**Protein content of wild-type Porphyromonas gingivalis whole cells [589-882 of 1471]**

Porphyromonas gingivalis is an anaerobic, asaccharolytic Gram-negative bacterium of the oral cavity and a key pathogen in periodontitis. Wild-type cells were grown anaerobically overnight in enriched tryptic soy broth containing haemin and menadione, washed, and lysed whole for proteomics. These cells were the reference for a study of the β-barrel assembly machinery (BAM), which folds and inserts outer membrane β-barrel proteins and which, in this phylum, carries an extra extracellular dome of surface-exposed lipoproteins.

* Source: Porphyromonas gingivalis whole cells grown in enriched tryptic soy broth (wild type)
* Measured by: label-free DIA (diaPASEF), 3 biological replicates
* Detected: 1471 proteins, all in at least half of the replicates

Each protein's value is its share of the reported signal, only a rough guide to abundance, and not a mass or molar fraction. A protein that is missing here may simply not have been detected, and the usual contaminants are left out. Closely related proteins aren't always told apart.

gene	protein_name	share (ppm)
batB	Putative aerotolerance-related exported protein BatB	280
gtfB	Probable glycosyltransferase	280
PGN_0358	Putative ABC transporter ATP-binding protein	280
murE	UDP-N-acetylmuramoyl-L-alanyl-D-glutamate--2,6-diaminopimelate ligase	280
gmk	Guanylate kinase	280
PGN_0369	Single-stranded DNA-binding protein	280
PGN_0444	Probable outer membrane efflux protein	280
PGN_1556	Putative hemagglutinin	280
PGN_1020	tRNA threonylcarbamoyladenosine biosynthesis protein TsaE	280
PGN_1049	Putative alkaline phosphatase	270
PGN_0656	Uncharacterized protein	270
pyrB	Aspartate carbamoyltransferase	270
PGN_2010	Putative secreted protein	270
PGN_1268	Putative oxidoreductase	270
PGN_0310	Putative uroporphyrinogen-III synthase	270
engB	Probable GTP-binding protein EngB	270
PGN_1989	GTP cyclohydrolase 1 type 2 homolog	270
PGN_1296	Putative OmpA family protein	270
PGN_0590	Putative Fic family protein	270
PGN_0510	dITP/XTP pyrophosphatase	270
PGN_0991	Putative ribonuclease BN	270
leuS	Leucine--tRNA ligase	270
PGN_1246	SIR2-like domain-containing protein	270
murD	UDP-N-acetylmuramoylalanine--D-glutamate ligase	260
PGN_1903	Site-specific DNA-methyltransferase (adenine-specific)	260
cmk	Cytidylate kinase	260
PGN_1328	Leucine-binding protein domain-containing protein	260
PGN_0460	DNA-binding protein histone-like family	260
PGN_0465	GTP pyrophosphokinase	260
PGN_1527	Tetrapyrrole methylase domain-containing protein	260
PGN_1018	ATP-binding protein	260
PGN_1525	protein-tyrosine-phosphatase	260
porX	Por secretion system response regulatr protein porX	260
batC	Probable aerotolerance-related exported protein BatC	260
polA	DNA polymerase I	260
PGN_1304	Mce/MlaD domain-containing protein	260
PGN_1327	alanine--tRNA ligase	250
PGN_0169	Probable metallo-beta-lactamase superfamily protein	250
PGN_1721	8-amino-7-oxononanoate synthase	250
PGN_0429	Putative 4-alpha-glucanotransferase	250
PGN_1150	Putative N6-adenine-specific DNA methylase	250
PGN_0374	N-acetyltransferase	250
carA	Carbamoyl-phosphate synthase small chain	240
PGN_2023	Phosphoribosylformylglycinamidine cyclo-ligase	240
PGN_0910	ATP-grasp domain-containing protein	240
PGN_1372	Hemerythrin-like domain-containing protein	240
PGN_0700	Putative oxidoreductase Gfo/Idh/MocA family	240
PGN_0203	Probable SufE Fe/S-cluster-related protein	240
coaD	Phosphopantetheine adenylyltransferase	240
ychF	Ribosome-binding ATPase YchF	240
PGN_1391	Putative ribonuclease E	240
PGN_1476	T9SS C-terminal target domain-containing protein	240
hflX	GTPase HflX	240
PGN_0746	PAS fold-4 domain-containing protein	240
PGN_0831	Probable nitrogen utilization substance protein	240
PGN_1256	RNA-binding S4 domain-containing protein	240
PGN_0445	Membrane fusion efflux protein	230
dnaJ	Chaperone protein DnaJ	230
PGN_1617	Probable metallophosphoesterase	230
pheS	Phenylalanine--tRNA ligase alpha subunit	230
ispF	2-C-methyl-D-erythritol 2,4-cyclodiphosphate synthase	230
PGN_0420	Putative lipoprotein releasing system ATP-binding protein	230
PGN_1245	Long-chain-fatty-acid-CoA ligase	230
vimF	Virulence modulating gene F	230
PGN_1594	DNA topoisomerase (ATP-hydrolyzing)	230
PGN_0123	T9SS C-terminal target domain-containing protein	230
PGN_1699	Probable zinc ABC transporter zinc-binding protein	230
hutI	Imidazolonepropionase	230
PGN_1081	phospholipase D	230
udk	Uridine kinase	230
PGN_1167	Uncharacterized protein	230
PGN_0258	Protein-export membrane protein SecG	230
PGN_1344	ABC transporter permease	230
PGN_2064	Putative peptidase M48 family	230
clpX	ATP-dependent Clp protease ATP-binding subunit ClpX	220
batA	Aerotolerance-related membrane protein BatA	220
traO	Conserved protein found in conjugate transposon TraO	220
PGN_0026	Cytidine deaminase	220
PGN_1436	OmpH family outer membrane protein	220
PGN_1459	YicC family protein	220
PGN_0533	quinolinate synthase	220
PGN_0318	Precorrin-3B C17-methyltransferase	220
PGN_0492	Cation-transporting ATPase	220
panB	3-methyl-2-oxobutanoate hydroxymethyltransferase	220
thyA	Thymidylate synthase	220
PGN_0141	Transglutaminase-like domain-containing protein	220
PGN_0373	Putative thioredoxin	220
PGN_1035	UPF0597 protein PGN_1035	220
PGN_0521	HD domain-containing protein	220
PGN_1187	DHH family phosphoesterase	210
fimD	Major fimbrium tip subunit FimD	210
PGN_1968	YfhO family protein	210
nagB	Glucosamine-6-phosphate deaminase	210
ddl	D-alanine--D-alanine ligase	210
PGN_0740	DUF306 domain-containing protein	210
batE	Probable aerotolerance-related exported protein BatE	210
bipA	Large ribosomal subunit assembly factor BipA	210
panD	Aspartate 1-decarboxylase	210
PGN_0867	Cell shape-determining protein MreC	210
murC	UDP-N-acetylmuramate--L-alanine ligase	210
PGN_1811	Putative alpha-L-fucosidase	210
PGN_2014	Cation efflux system protein	210
fcl	GDP-L-fucose synthase	210
PGN_0817	peptidoglycan glycosyltransferase	210
PGN_1376	Putative transcriptional regulator	200
PGN_0198	LysM domain-containing protein	200
PGN_1830	Putative TonB-dependent receptor	200
PGN_0347	Uncharacterized protein	200
PGN_2056	Lipoprotein	200
coaBC	Coenzyme A biosynthesis bifunctional protein CoaBC	200
PGN_1159	Uncharacterized protein	200
PGN_1189	Phosphoglucomutase/phosphomannomutase	200
PGN_1688	Putative ribose 5-phosphate isomerase B	200
PGN_2053	Short-chain dehydrogenase	200
PGN_0412	NTP pyrophosphohydrolase MazG-like domain-containing protein	200
PGN_0696	3-deoxy-D-manno-octulosonate 8-phosphate phosphatase KdsC	200
PGN_1364	peptidylprolyl isomerase	200
prfA	Peptide chain release factor 1	200
PGN_1930	Type III-B CRISPR module RAMP protein Cmr4	200
porT	Por secretion system protein porT/sprT	200
rpsU	Small ribosomal subunit protein bS21	200
PGN_0982	Putative Mrr restriction system protein	200
PGN_0376	3-deoxy-8-phosphooctulonate synthase	200
PGN_0906	Probable dihydroorotate dehydrogenase electron transfer subunit	190
ispG	4-hydroxy-3-methylbut-2-en-1-yl diphosphate synthase (flavodoxin)	190
PGN_2008	DUF2007 domain-containing protein	190
PGN_2012	Outer membrane efflux protein	190
nadK	NAD kinase	190
PGN_1244	Putative peptide chain release factor RF-2	190
PGN_1518	Putative oligopeptide transporter	190
PGN_1536	Lipoprotein	190
PGN_1719	Macro domain-containing protein	190
PGN_1717	MIP18 family-like domain-containing protein	190
PGN_0242	Probable glycosyl transferase family 1	190
nhaA	Na(+)/H(+) antiporter NhaA	190
PGN_0915	DUF4301 domain-containing protein	190
PGN_2033	RNA helicase	190
mutS	DNA mismatch repair protein MutS	190
PGN_1882	Probable permease	190
PGN_1437	TonB-dependent receptor plug domain-containing protein	190
PGN_0547	dTDP-4-dehydrorhamnose 3,5-epimerase	180
infA	Translation initiation factor IF-1	180
PGN_1346	Putative transcriptional regulator	180
dxs	1-deoxy-D-xylulose-5-phosphate synthase	180
PGN_0488	Thioredoxin domain-containing protein	180
dacA	Diadenylate cyclase	180
PGN_0473	FMN-binding domain-containing protein	180
PGN_1772	1,4-alpha-glucan branching enzyme	180
PGN_0072	DUF3408 domain-containing protein	180
PGN_0331	Amidinotransferase	180
PGN_0224	UDP-N-acetyl-D-mannosaminuronic acid dehydrogenase	180
PGN_0857	SsuA/THI5-like domain-containing protein	180
PGN_0483	Aldose 1-epimerase	180
smpB	SsrA-binding protein	180
PGN_0664	Methylamine utilisation protein MauE domain-containing protein	180
PGN_1757	GTP pyrophosphokinase	180
PGN_1027	Dihydroorotase	180
ligA	DNA ligase	180
PGN_1566	Gliding motility lipoprotein GldH	170
PGN_1043	PNPLA domain-containing protein	170
PGN_2013	Cation efflux system protein	170
ribH	6,7-dimethyl-8-ribityllumazine synthase	170
PGN_1303	Lipoprotein	170
PGN_0428	Putative glycosyl transferase family 1	170
PGN_1239	Probable lipopolysaccharide biosynthesis glycosyltransferase	170
PGN_1628	Putative glycosyltransferases	170
upp	Uracil phosphoribosyltransferase	170
fmt	Methionyl-tRNA formyltransferase	170
topA	DNA topoisomerase 1	170
radA	DNA repair protein RadA	170
PGN_1050	Peptidase M24	170
PGN_0913	Putative acetyltransferase	170
aroQ	3-dehydroquinate dehydratase	170
rsmH	Ribosomal RNA small subunit methyltransferase H	170
PGN_2034	Probable sugar isomerase	170
porP	Por secretion system protein porP	170
PGN_0009	beta-N-acetylhexosaminidase	170
lepA	Elongation factor 4	170
PGN_1987	Outer membrane protein beta-barrel domain-containing protein	170
uvrB	UvrABC system protein B	170
PGN_1606	Uncharacterized protein	170
PGN_0002	Hexapeptide transferase	170
PGN_0233	Glycosyl transferase	170
PGN_0548	dTDP-4-dehydrorhamnose reductase	160
PGN_0927	HTH cro/C1-type domain-containing protein	160
PGN_1783	DUF4835 domain-containing protein	160
PGN_0733	Alpha-glucan phosphorylase	160
PGN_0706	Putative exported periplasmic protein	160
queF	NADPH-dependent 7-cyano-7-deazaguanine reductase	160
PGN_1596	Probable 3'-5' exonuclease	160
pdxB	Erythronate-4-phosphate dehydrogenase	160
PGN_1548	Putative auto-transporter adhesin head GIN domain-containing protein	160
PGN_1928	Type III-B CRISPR module RAMP protein Cmr6	160
PGN_1768	histidine kinase	160
PGN_1503	Probable ferric uptake transcriptional regulator	160
PGN_1373	Probable transcriptional regulator	160
PGN_0721	Putative ABC transporter ATP-binding protein	160
PGN_1209	Probable flavodoxin	160
PGN_0698	Probable nitroreductase	160
PGN_0103	Protein TonB	160
PGN_1815	UPF0033 domain-containing protein	160
PGN_1456	DUF4105 domain-containing protein	160
PGN_0549	dTDP-glucose 4,6-dehydratase	160
coaX	Type III pantothenate kinase	160
PGN_1095	Probable metallo-beta-lactamase	160
PGN_0905	Putative dihydroorotate dehydrogenase	160
PGN_1326	DUF308 domain-containing protein	160
PGN_2067	TPR domain protein	160
PGN_1348	Putative auto-transporter adhesin head GIN domain-containing protein	160
PGN_1565	PSP1 C-terminal domain-containing protein	160
PGN_0414	Probable membrane-bound dipeptidase	160
PGN_0815	Putative hypoxanthine phosphoribosyltransferase	150
PGN_0674	Energy transducer TonB	150
murF	UDP-N-acetylmuramoyl-tripeptide--D-alanyl-D-alanine ligase	150
pncB	Nicotinate phosphoribosyltransferase	150
fimR	Two-component system response regulator FimR	150
PGN_1505	tetrahydrofolate synthase	150
uvrAI	UvrABC system protein A	150
PGN_2082	Trk system potassium uptake protein TrkA	150
PGN_1763	DUF2764 domain-containing protein	150
PGN_1591	Outer membrane protein beta-barrel domain-containing protein	150
PGN_0257	Putative arginine deiminase	150
PGN_0795	Fibronectin type-III domain-containing protein	150
psd	Phosphatidylserine decarboxylase proenzyme	150
PGN_1650	DUF4199 domain-containing protein	150
PGN_2003	Single-stranded-DNA-specific exonuclease RecJ	150
PGN_1141	Putative amidohydrolase	150
PGN_0144	Type 9 secretion system plug protein N-terminal domain-containing protein	150
PGN_0197	Outer membrane protein beta-barrel domain-containing protein	150
PGN_0265	Carboxynorspermidine/carboxyspermidine decarboxylase	150
PGN_0472	DNA topoisomerase (ATP-hydrolyzing)	150
PGN_0929	Helicase HerA central domain-containing protein	150
PGN_1645	Putative dipeptidyl peptidase III	150
PGN_0765	Probable nitroreductase	150
der	GTPase Der	150
PGN_0885	Probable nitroimidazole resistance protein	150
asd	Aspartate-semialdehyde dehydrogenase	150
PGN_1318	Putative ABC transporter ATP-binding protein	150
murG	UDP-N-acetylglucosamine--N-acetylmuramyl-(pentapeptide) pyrophosphoryl-undecaprenol N-acetylglucosamine transferase	150
PGN_0672	Probable biopolymer transport protein	150
PGN_0793	4-alpha-glucanotransferase	140
PGN_1599	TonB-dependent receptor	140
PGN_0522	dihydropteroate synthase	140
PGN_1929	CRISPR type III-B/RAMP module-associated protein Cmr5	140
PGN_1097	DUF3298 domain-containing protein	140
PGN_0994	DUF4292 domain-containing protein	140
PGN_1085	Ferrous iron transport protein B	140
PGN_0863	DNA methylase N-4/N-6	140
PGN_1932	GGDEF domain-containing protein	140
PGN_0143	7,8-dihydroneopterin aldolase	140
PGN_2029	Putative carbohydrate metabolism domain-containing protein	140
PGN_0535	L-aspartate oxidase	140
PGN_0316	Precorrin-4 C11-methyltransferase	140
PGN_0933	Probable transcriptional regulator	140
sov	Por secretion system protein sov/gliding motility protein SprA	140
surE	5'-nucleotidase SurE	140
PGN_2004	Phage shock protein PspC N-terminal domain-containing protein	140
rsmI	Ribosomal RNA small subunit methyltransferase I	140
vimE	Virulence modulating gene E	140
PGN_1895	L-threonylcarbamoyladenylate synthase	140
dnaX	DNA polymerase III subunit gamma/tau	140
PGN_0378	Putative exopolyphosphatase	140
PGN_1271	Probable thioesterase superfamily protein	140
PGN_0575	Transposase in ISPg1	140
PGN_1931	Type III-B CRISPR module-associated protein Cmr3	130
PGN_1516	Probable molybdopterin biosynthesis MoeB protein	130
PGN_1782	DNA repair protein RecN	130
cas1	CRISPR-associated endonuclease Cas1	130
PGN_1537	Probable cation efflux system protein	130
PGN_0306	DUF805 domain-containing protein	130
PGN_1892	Phosphate transporter	130
PGN_2024	Peptidoglycan hydrolase	130
PGN_1718	Probable UDP-2,3-diacylglucosamine hydrolase	130
murB	UDP-N-acetylenolpyruvoylglucosamine reductase	130
PGN_1041	Cytochrome d ubiquinol oxidase subunit I	130
PGN_2066	Putative ABC transporter ATP-binding protein	130
PGN_1194	Alanine racemase	130
PGN_0695	dTTP/UTP pyrophosphatase	130
purE	N5-carboxyaminoimidazole ribonucleotide mutase	130
PGN_0691	Stress-response A/B barrel domain-containing protein	130
PGN_0573	Cell division protein FtsX	130
PGN_1534	Lipoprotein	130
ugdA	UDP-glucose 6-dehydrogenase	130
prtT	Trypsin like proteinase PrtT	130
PGN_0811	Collagen-binding protein	130
PGN_1948	Deoxyguanosinetriphosphate triphosphohydrolase	130
PGN_1243	UDP-glucose 6-dehydrogenase	130
PGN_1965	Uncharacterized protein	130
PGN_0938	8-amino-7-oxononanoate synthase	130
queC	7-cyano-7-deazaguanine synthase	130
prtC	Collagenase	130
PGN_0204	Coproporphyrinogen III oxidase	130
PGN_1501	Phosphohexomutase	130
PGN_2052	CDP-alcohol phosphatidyltransferase	130